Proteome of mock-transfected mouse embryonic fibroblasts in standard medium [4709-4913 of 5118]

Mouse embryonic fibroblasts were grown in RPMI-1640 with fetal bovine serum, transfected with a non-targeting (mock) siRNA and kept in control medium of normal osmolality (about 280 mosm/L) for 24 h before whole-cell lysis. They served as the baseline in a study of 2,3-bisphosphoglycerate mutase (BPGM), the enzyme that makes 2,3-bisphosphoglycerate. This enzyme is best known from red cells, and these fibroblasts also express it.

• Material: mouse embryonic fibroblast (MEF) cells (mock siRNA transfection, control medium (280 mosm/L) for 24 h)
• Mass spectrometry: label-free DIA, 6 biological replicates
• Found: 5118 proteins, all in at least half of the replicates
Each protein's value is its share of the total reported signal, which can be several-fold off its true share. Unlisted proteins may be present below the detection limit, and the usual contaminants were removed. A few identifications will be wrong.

• Bridge-like lipid transfer protein family member 3B (Bltp3b) [A2RSJ4] | 4 ppm
• Zinc finger E-box-binding homeobox 2 (Zeb2) [Q9R0G7] | 4 ppm
• Transcriptional activator GLI3 (Gli3) [Q61602] | 4 ppm, seen in 5 of 6
• Ethylmalonyl-CoA decarboxylase (Echdc1) [Q9D9V3] | 4 ppm, seen in 4 of 6
• Zinc finger protein 280C (Znf280c) [Q6P3Y5] | 4 ppm, seen in 4 of 6
• Zinc finger protein 219 (Znf219) [Q6IQX8] | 4 ppm, seen in 5 of 6
• Platelet-activating factor acetylhydrolase 2, cytoplasmic (Pafah2) [Q8VDG7] | 4 ppm, seen in 3 of 6
• Serine/threonine-protein kinase ULK1 (Ulk1) [O70405] | 4 ppm
• Proton-coupled zinc antiporter SLC30A5 (Slc30a5) [Q8R4H9] | 4 ppm
• Enhancer of polycomb homolog 1 (Epc1) [Q8C9X6] | 3.9 ppm, seen in 5 of 6
• Geranylgeranyl transferase type-2 subunit beta (Rabggtb) [P53612] | 3.9 ppm, seen in 5 of 6
• GATOR2 complex protein MIOS (Mios) [Q8VE19] | 3.9 ppm
• Phospholipid-transporting ATPase ABCA3 (Abca3) [Q8R420] | 3.9 ppm
• Protein mono-ADP-ribosyltransferase PARP4 (Parp4) [E9PYK3] | 3.9 ppm, seen in 5 of 6
• H-2 class I histocompatibility antigen, K-B alpha chain (H2-K1) [P01901] | 3.9 ppm, seen in 3 of 6
• E3 ubiquitin-protein ligase Topors (Topors) [Q80Z37] | 3.9 ppm
• GATOR2 complex protein WDR59 (Wdr59) [Q8C0M0] | 3.9 ppm, seen in 5 of 6
• E3 ubiquitin-protein ligase MYCBP2 (Mycbp2) [Q7TPH6] | 3.9 ppm
• Protein-tyrosine sulfotransferase 1 (Tpst1) [O70281] | 3.9 ppm
• Zinc finger BED domain-containing protein 6 (Zbed6) [D2EAC2] | 3.9 ppm, seen in 4 of 6
• Glucoside xylosyltransferase 2 (Gxylt2) [Q810K9] | 3.9 ppm, seen in 4 of 6
• Uncharacterized protein FAM241A (Fam241a) [Q9CZL2] | 3.9 ppm, seen in 5 of 6
• Lysosomal acid phosphatase (Acp2) [P24638] | 3.8 ppm, seen in 5 of 6
• 1-phosphatidylinositol 3-phosphate 5-kinase (Pikfyve) [Q9Z1T6] | 3.8 ppm
• CLK4-associating serine/arginine rich protein (Clasrp) [Q8CFC7] | 3.8 ppm, seen in 5 of 6
• Exocyst complex component 6 (Exoc6) [Q8R313] | 3.8 ppm, seen in 5 of 6
• Oxidation resistance protein 1 (Oxr1) [Q4KMM3] | 3.8 ppm
• Major centromere autoantigen B (Cenpb) [P27790] | 3.8 ppm, seen in 4 of 6
• Solute carrier family 35 member E1 (Slc35e1) [Q8CD26] | 3.8 ppm, seen in 4 of 6
• Angiomotin-like protein 2 (Amotl2) [Q8K371] | 3.8 ppm
• Trophoblast glycoprotein (Tpbg) [Q9Z0L0] | 3.8 ppm, seen in 5 of 6
• SUN domain-containing ossification factor (Suco) [Q8C341] | 3.8 ppm, seen in 4 of 6
• Rho guanine nucleotide exchange factor 12 (Arhgef12) [Q8R4H2] | 3.7 ppm
• Ral GTPase-activating protein subunit beta (Ralgapb) [Q8BQZ4] | 3.7 ppm, seen in 4 of 6
• TGF-beta-activated kinase 1 and MAP3K7-binding protein 2 (Tab2) [Q99K90] | 3.7 ppm
• Nuclear factor of activated T-cells 5 (Nfat5) [Q9WV30] | 3.7 ppm, seen in 3 of 6
• Tissue-type plasminogen activator (Plat) [P11214] | 3.7 ppm, seen in 3 of 6
• Schlafen family member 8 (Slfn8) [B1ARD8] | 3.7 ppm, seen in 3 of 6
• Divergent protein kinase domain 1B (Dipk1b) [Q99ML4] | 3.6 ppm, seen in 5 of 6
• BRCA1-A complex subunit RAP80 (Uimc1) [Q5U5Q9] | 3.6 ppm
• Transcription factor 12 (Tcf12) [Q61286] | 3.6 ppm, seen in 5 of 6
• Zinc finger protein castor homolog 1 (Casz1) [Q9CWL2] | 3.6 ppm, seen in 4 of 6
• TAF5-like RNA polymerase II p300/CBP-associated factor-associated factor 65 kDa subunit 5L (Taf5l) [Q91WQ5] | 3.6 ppm, seen in 4 of 6
• Tumor necrosis factor receptor superfamily member 1B (Tnfrsf1b) [P25119] | 3.6 ppm, seen in 4 of 6
• Protein FAM193A (Fam193a) [Q8CGI1] | 3.6 ppm, seen in 3 of 6
• Alpha-ketoglutarate-dependent dioxygenase FTO (Fto) [Q8BGW1] | 3.5 ppm, seen in 4 of 6
• Splicing factor C9orf78 homolog (Q3TQI7) | 3.5 ppm, seen in 5 of 6
• Sterile alpha motif domain-containing protein 9-like (Samd9l) [Q69Z37] | 3.5 ppm
• Zinc finger CCHC-type and RNA-binding motif-containing protein 1 (Zcrb1) [Q9CZ96] | 3.5 ppm
• Rho GTPase-activating protein 12 (Arhgap12) [Q8C0D4] | 3.5 ppm, seen in 5 of 6
• Surfeit locus protein 2 (Surf2) [P09926] | 3.5 ppm, seen in 5 of 6
• Leucine-rich repeat-containing protein 57 (Lrrc57) [Q9D1G5] | 3.5 ppm, seen in 3 of 6
• Phosphatidylinositol 4-kinase beta (Pi4kb) [Q8BKC8] | 3.5 ppm, seen in 5 of 6
• RecQ-like DNA helicase BLM (Blm) [O88700] | 3.5 ppm
• Neogenin (Neo1) [P97798] | 3.5 ppm, seen in 3 of 6
• Probable inactive tRNA-specific adenosine deaminase-like protein 3 (Adat3) [Q6PAT0] | 3.5 ppm, seen in 5 of 6
• DIS3-like exonuclease 2 (Dis3l2) [Q8CI75] | 3.5 ppm
• Solute carrier family 12 member 6 (Slc12a6) [Q924N4] | 3.5 ppm, seen in 5 of 6
• Arylsulfatase A (Arsa) [P50428] | 3.5 ppm, seen in 4 of 6
• Olfactomedin-like protein 2B (Olfml2b) [Q3V1G4] | 3.4 ppm, seen in 3 of 6
• AP-4 complex subunit epsilon-1 (Ap4e1) [Q80V94] | 3.4 ppm
• Zinc finger FYVE domain-containing protein 16 (Zfyve16) [Q80U44] | 3.4 ppm, seen in 5 of 6
• ATP-dependent DNA helicase DDX11 (Ddx11) [Q6AXC6] | 3.4 ppm
• Microtubule-associated protein RP/EB family member 2 (Mapre2) [Q8R001] | 3.4 ppm, seen in 4 of 6
• Serine/threonine-protein kinase 38 (Stk38) [Q91VJ4] | 3.4 ppm, seen in 4 of 6
• Zinc finger protein 292 (Zfp292) [Q9Z2U2] | 3.4 ppm
• Plakophilin-4 (Pkp4) [Q68FH0] | 3.4 ppm
• Pleckstrin homology domain-containing family G member 5 (Plekhg5) [Q66T02] | 3.4 ppm
• Mitogen-activated protein kinase kinase kinase 20 (Map3k20) [Q9ESL4] | 3.4 ppm, seen in 4 of 6
• Transcriptional repressor NF-X1 (Nfx1) [B1AY10] | 3.4 ppm
• Zinc finger protein 865 (Znf865) [Q3U3I9] | 3.3 ppm
• SH2B adapter protein 1 (Sh2b1) [Q91ZM2] | 3.3 ppm
• Transient receptor potential cation channel subfamily M member 7 (Trpm7) [Q923J1] | 3.3 ppm, seen in 4 of 6
• E3 ubiquitin-protein ligase RNF6 (Rnf6) [Q9DBU5] | 3.3 ppm
• Signal transducer and activator of transcription 2 (Stat2) [Q9WVL2] | 3.3 ppm, seen in 3 of 6
• Oxysterol-binding protein-related protein 8 (Osbpl8) [B9EJ86] | 3.3 ppm, seen in 4 of 6
• Krev interaction trapped protein 1 (Krit1) [Q6S5J6] | 3.3 ppm, seen in 4 of 6
• Zinc finger protein 41 (Zfp41) [Q02526] | 3.2 ppm, seen in 4 of 6
• Mevalonate kinase (Mvk) [Q9R008] | 3.2 ppm, seen in 3 of 6
• E3 ubiquitin-protein ligase MGRN1 (Mgrn1) [Q9D074] | 3.2 ppm
• Little elongation complex subunit 1 (Ice1) [E9Q286] | 3.2 ppm, seen in 4 of 6
• sn-1-specific diacylglycerol lipase ABHD11 (Abhd11) [Q8K4F5] | 3.2 ppm, seen in 3 of 6
• Mitogen-activated protein kinase 8 (Mapk8) [Q91Y86] | 3.2 ppm, seen in 4 of 6
• Cyclic AMP-dependent transcription factor ATF-6 beta (Atf6b) [O35451] | 3.2 ppm
• Retrotransposon-derived protein PEG10 (Peg10) [Q7TN75] | 3.2 ppm, seen in 5 of 6
• N-acetylglucosamine-1-phosphotransferase subunits alpha/beta (Gnptab) [Q69ZN6] | 3.2 ppm
• Holliday junction recognition protein (Hjurp) [Q6PG16] | 3.2 ppm
• Serine/threonine-protein phosphatase 6 regulatory ankyrin repeat subunit B (Ankrd44) [B2RXR6] | 3.2 ppm, seen in 4 of 6
• Vacuolar protein sorting-associated protein 33B (Vps33b) [P59016] | 3.1 ppm, seen in 3 of 6
• Solute carrier organic anion transporter family member 2A1 (Slco2a1) [Q9EPT5] | 3.1 ppm, seen in 3 of 6
• Zinc finger protein 57 (Zfp57) [Q8C6P8] | 3.1 ppm, seen in 5 of 6
• Peptide chain release factor 1-like, mitochondrial (Mtrf1l) [Q8BJU9] | 3.1 ppm, seen in 5 of 6
• Gasdermin-E (Gsdme) [Q9Z2D3] | 3.1 ppm, seen in 4 of 6
• Bone morphogenetic protein 1 (Bmp1) [P98063] | 3.1 ppm, seen in 3 of 6
• Heat shock 70 kDa protein 1B (Hspa1b/Hspa1a) [P17879] | 3.1 ppm, seen in 3 of 6
• Phospholipase D1 (Pld1) [Q9Z280] | 3.1 ppm, seen in 5 of 6
• Protein YIPF6 (Yipf6) [Q8BR70] | 3.1 ppm
• Polyamine-transporting ATPase 13A3 (Atp13a3) [Q5XF89] | 3.1 ppm, seen in 3 of 6
• BRISC and BRCA1-A complex member 2 (Babam2) [Q8K3W0] | 3.1 ppm, seen in 3 of 6
• Riboflavin kinase (Rfk) [Q8CFV9] | 3 ppm, seen in 3 of 6
• Microtubule cross-linking factor 2 (Mtcl2) [E1U8D0] | 3 ppm
• Zinc finger ZZ-type and EF-hand domain-containing protein 1 (Zzef1) [Q5SSH7] | 3 ppm
• Inositol polyphosphate 1-phosphatase (Inpp1) [P49442] | 3 ppm, seen in 5 of 6
• Sulfhydryl oxidase 2 (Qsox2) [Q3TMX7] | 3 ppm, seen in 4 of 6
• TGF-beta-activated kinase 1 and MAP3K7-binding protein 3 (Tab3) [Q571K4] | 3 ppm, seen in 4 of 6
• Syntaxin-18 (Stx18) [Q8VDS8] | 3 ppm, seen in 4 of 6
• Protein Njmu-R1 (Q9CYI0) | 3 ppm, seen in 5 of 6
• Tuftelin (Tuft1) [O08970] | 3 ppm
• Ephrin type-A receptor 4 (Epha4) [Q03137] | 3 ppm, seen in 5 of 6
• E3 ubiquitin-protein ligase DTX3L (Dtx3l) [Q3UIR3] | 3 ppm
• Creatine kinase B-type (Ckb) [Q04447] | 3 ppm, seen in 3 of 6
• Tetratricopeptide repeat protein 21B (Ttc21b) [Q0HA38] | 3 ppm, seen in 5 of 6
• Rho GTPase-activating protein 23 (Arhgap23) [Q69ZH9] | 2.9 ppm
• 2-methoxy-6-polyprenyl-1,4-benzoquinol methylase, mitochondrial (Coq5) [Q9CXI0] | 2.9 ppm, seen in 4 of 6
• DNA-directed RNA polymerase II subunit GRINL1A (Polr2m) [Q6P6I6] | 2.9 ppm, seen in 5 of 6
• Oxysterol-binding protein-related protein 1 (Osbpl1a) [Q91XL9] | 2.9 ppm, seen in 4 of 6
• Protein GPR107 (Gpr107) [Q8BUV8] | 2.9 ppm
• Microprocessor complex subunit DGCR8 (Dgcr8) [Q9EQM6] | 2.9 ppm, seen in 4 of 6
• Splicing factor Cactin (Cactin) [Q9CS00] | 2.9 ppm, seen in 4 of 6
• Diacylglycerol lipase-beta (Daglb) [Q91WC9] | 2.9 ppm
• Phosphatidate cytidylyltransferase 2 (Cds2) [Q99L43] | 2.9 ppm, seen in 4 of 6
• PWWP domain-containing protein 2A (Pwwp2a) [Q69Z61] | 2.9 ppm
• Alpha-N-acetyl-neuraminyl-2,3-beta-galactosyl-1,3-N-acetyl-galactosaminide alpha-2,6-sialyltransferase (St6galnac4) [Q9R2B6] | 2.9 ppm, seen in 5 of 6
• Zinc transporter ZIP10 (Slc39a10) [Q6P5F6] | 2.9 ppm, seen in 4 of 6
• Transcription factor MafG (Mafg) [O54790] | 2.9 ppm, seen in 3 of 6
• Sodium-dependent phosphate transporter 2 (Slc20a2) [Q80UP8] | 2.9 ppm
• Atypical kinase COQ8B, mitochondrial (Coq8b) [Q566J8] | 2.9 ppm, seen in 4 of 6
• Synapse-associated protein 1 (Syap1) [Q9D5V6] | 2.8 ppm
• Transmembrane protein 231 (Tmem231) [Q3U284] | 2.8 ppm, seen in 4 of 6
• Mitochondrial tRNA methylthiotransferase CDK5RAP1 (Cdk5rap1) [Q8BTW8] | 2.8 ppm, seen in 4 of 6
• Tyrosine-protein kinase ABL1 (Abl1) [P00520] | 2.8 ppm
• Pre-mRNA-processing factor 40 homolog B (Prpf40b/Prpf40a) [Q80W14] | 2.8 ppm, seen in 4 of 6
• Metallothionein-1 (Mt1) [P02802] | 2.8 ppm
• Nicotinamide/nicotinic acid mononucleotide adenylyltransferase 1 (Nmnat1) [Q9EPA7] | 2.8 ppm, seen in 4 of 6
• Transcription factor Jun (Jun) [P05627] | 2.8 ppm, seen in 3 of 6
• Autophagy-related protein 13 (Atg13) [Q91YI1] | 2.8 ppm, seen in 5 of 6
• Cyclic AMP-dependent transcription factor ATF-2 (Atf2/Atf7) [P16951] | 2.8 ppm, seen in 4 of 6
• Exocyst complex component 6B (Exoc6b) [A6H5Z3] | 2.8 ppm, seen in 4 of 6
• eEF1A lysine and N-terminal methyltransferase (Mettl13) [Q91YR5] | 2.8 ppm, seen in 4 of 6
• Tumor necrosis factor alpha-induced protein 3 (Tnfaip3) [Q60769] | 2.8 ppm, seen in 5 of 6
• Serine/threonine-protein kinase greatwall (Mastl) [Q8C0P0] | 2.8 ppm
• Retrovirus-related Env polyprotein from Fv-4 locus (Fv4) [P11370] | 2.8 ppm, seen in 4 of 6
• Aminoacylase-1 (Acy1) [Q99JW2] | 2.8 ppm, seen in 4 of 6
• ETS translocation variant 3 (Etv3) [Q8R4Z4] | 2.8 ppm
• T-lymphocyte surface antigen Ly-9 (Ly9) [Q01965] | 2.8 ppm, seen in 5 of 6
• ATP-dependent DNA helicase Q4 (Recql4) [Q75NR7] | 2.8 ppm
• Transmembrane protein 132A (Tmem132a) [Q922P8] | 2.8 ppm, seen in 5 of 6
• Disks large-associated protein 4 (Dlgap4) [B1AZP2] | 2.7 ppm
• Apoptotic protease-activating factor 1 (Apaf1) [O88879] | 2.7 ppm, seen in 4 of 6
• Target of rapamycin complex subunit LST8 (Mlst8) [Q9DCJ1] | 2.7 ppm, seen in 5 of 6
• Deoxyhypusine hydroxylase (Dohh) [Q99LN9] | 2.7 ppm, seen in 3 of 6
• M-phase phosphoprotein 6 (Mphosph6) [Q9D1Q1] | 2.7 ppm, seen in 5 of 6
• Zinc finger and SCAN domain-containing protein 26 (Zscan26) [Q5RJ54] | 2.7 ppm, seen in 3 of 6
• Poly [ADP-ribose] polymerase tankyrase-1 (Tnks) [Q6PFX9] | 2.6 ppm, seen in 4 of 6
• Acetyl-coenzyme A synthetase, cytoplasmic (Acss2) [Q9QXG4] | 2.6 ppm, seen in 5 of 6
• Casein kinase I isoform gamma-3 (Csnk1g3) [Q8C4X2] | 2.6 ppm, seen in 5 of 6
• Protein cordon-bleu (Cobl) [Q5NBX1] | 2.6 ppm, seen in 5 of 6
• Zinc finger homeobox protein 3 (Zfhx3) [Q61329] | 2.6 ppm, seen in 4 of 6
• Dual specificity mitogen-activated protein kinase kinase 7 (Map2k7) [Q8CE90] | 2.6 ppm, seen in 5 of 6
• NAD-dependent protein deacetylase sirtuin-1 (Sirt1) [Q923E4] | 2.6 ppm, seen in 3 of 6
• General transcription factor IIH subunit 1 (Gtf2h1) [Q9DBA9] | 2.6 ppm
• Arf-GAP with GTPase, ANK repeat and PH domain-containing protein 1 (Agap1) [Q8BXK8] | 2.6 ppm, seen in 3 of 6
• DnaJ homolog subfamily C member 15 (Dnajc15) [Q78YY6] | 2.6 ppm, seen in 3 of 6
• Mitochondrial glutathione transporter SLC25A40 (Slc25a40) [Q8BGP6] | 2.6 ppm, seen in 3 of 6
• Anaphase-promoting complex subunit CDC26 (Cdc26) [Q99JP4] | 2.6 ppm, seen in 3 of 6
• Ecotropic viral integration site 5 protein (Evi5) [P97366] | 2.6 ppm, seen in 4 of 6
• Probable helicase senataxin (Setx) [A2AKX3] | 2.6 ppm
• DnaJ homolog subfamily C member 16 (Dnajc16) [Q80TN4] | 2.6 ppm, seen in 4 of 6
• p53 and DNA damage-regulated protein 1 (Pdrg1) [P59048] | 2.6 ppm, seen in 4 of 6
• TNF receptor-associated factor 2 (Traf2) [P39429] | 2.6 ppm, seen in 5 of 6
• Glycerol-3-phosphate acyltransferase 1, mitochondrial (Gpam) [Q61586] | 2.5 ppm, seen in 3 of 6
• TRAF-type zinc finger domain-containing protein 1 (Trafd1) [Q3UDK1] | 2.5 ppm, seen in 5 of 6
• N-acetylglucosamine-1-phosphodiester alpha-N-acetylglucosaminidase (Nagpa) [Q8BJ48] | 2.5 ppm, seen in 5 of 6
• Serine/threonine-protein kinase Chk1 (Chek1) [O35280] | 2.5 ppm, seen in 4 of 6
• Membrane-associated tyrosine- and threonine-specific cdc2-inhibitory kinase (Pkmyt1) [Q9ESG9] | 2.5 ppm, seen in 4 of 6
• Paired amphipathic helix protein Sin3b (Sin3b) [Q62141] | 2.5 ppm, seen in 4 of 6
• Histone lysine demethylase PHF8 (Phf8) [Q80TJ7] | 2.5 ppm, seen in 5 of 6
• Cerebral cavernous malformations protein 2 homolog (Ccm2) [Q8K2Y9] | 2.5 ppm, seen in 4 of 6
• Vasculin (Gpbp1) [Q6NXH3] | 2.5 ppm, seen in 5 of 6
• Trans-acting T-cell-specific transcription factor GATA-3 (Gata3) [P23772] | 2.5 ppm
• Protein WWC2 (Wwc2) [Q6NXJ0] | 2.5 ppm
• TBC1 domain family member 22A (Tbc1d22a) [Q8R5A6] | 2.4 ppm
• PAS domain-containing serine/threonine-protein kinase (Pask) [Q8CEE6] | 2.4 ppm, seen in 4 of 6
• Plexin domain-containing protein 2 (Plxdc2) [Q9DC11] | 2.4 ppm, seen in 5 of 6
• Mitogen-activated protein kinase kinase kinase 1 (Map3k1) [P53349] | 2.4 ppm
• COUP transcription factor 2 (Nr2f2) [P43135] | 2.4 ppm, seen in 5 of 6
• Zinc finger protein 428 (Znf428) [Q8C1M2] | 2.3 ppm, seen in 5 of 6
• Rapamycin-insensitive companion of mTOR (Rictor) [Q6QI06] | 2.3 ppm, seen in 4 of 6
• Growth factor receptor-bound protein 10 (Grb10) [Q60760] | 2.3 ppm, seen in 3 of 6
• Protein FAM171A2 (Fam171a2) [A2A699] | 2.3 ppm, seen in 3 of 6
• Signal-induced proliferation-associated 1-like protein 1 (Sipa1l1) [Q8C0T5] | 2.3 ppm
• Histone-lysine N-methyltransferase SUV39H2 (Suv39h2) [Q9EQQ0] | 2.3 ppm, seen in 5 of 6
• Signal-induced proliferation-associated 1-like protein 3 (Sipa1l3) [G3X9J0] | 2.3 ppm, seen in 5 of 6
• Ankyrin repeat domain-containing protein 11 (Ankrd11) [E9Q4F7] | 2.3 ppm
• Nuclear transcription factor Y subunit alpha (Nfya) [P23708] | 2.3 ppm, seen in 3 of 6
• Glomulin (Glmn) [Q8BZM1] | 2.3 ppm, seen in 5 of 6
• Epsilon-sarcoglycan (Sgce) [O70258] | 2.2 ppm, seen in 4 of 6
• Zinc finger CCCH domain-containing protein 8 (Zc3h8) [Q9JJ48] | 2.2 ppm, seen in 5 of 6
• Neuron navigator 1 (Nav1) [Q8CH77] | 2.2 ppm
• N(6)-adenosine-methyltransferase catalytic subunit METTL3 (Mettl3) [Q8C3P7] | 2.2 ppm, seen in 3 of 6
• Ubiquitin-associated domain-containing protein 1 (Ubac1) [Q8VDI7] | 2.2 ppm, seen in 3 of 6
• E3 ubiquitin-protein ligase UBR3 (Ubr3) [Q5U430] | 2.2 ppm
• Protein TASOR (Tasor) [Q69ZR9] | 2.2 ppm
• Cell growth regulator with RING finger domain protein 1 (Cgrrf1) [Q8BMJ7] | 2.2 ppm, seen in 4 of 6
• Nuclear distribution protein nudE-like 1 (Ndel1) [Q9ERR1] | 2.2 ppm, seen in 3 of 6